**Equus caballus HHIPL1 HHIP like 1**

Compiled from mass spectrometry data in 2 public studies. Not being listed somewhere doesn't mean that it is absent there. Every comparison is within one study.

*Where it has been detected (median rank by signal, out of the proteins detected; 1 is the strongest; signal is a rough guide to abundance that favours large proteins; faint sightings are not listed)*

  articular cartilage; rank 410 of 3000 (1 study)
  superficial digital flexor tendon; rank 2500 of 4600 (1 study)
  deep digital flexor tendon; rank 2500 of 3900 (1 study)

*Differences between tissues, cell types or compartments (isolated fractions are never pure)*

  deep digital flexor tendon vs common digital extensor tendon — Equus caballus — 2.8× higher (n=19)
  superficial digital flexor tendon vs common digital extensor tendon — Equus caballus — 4.4× higher (n=19)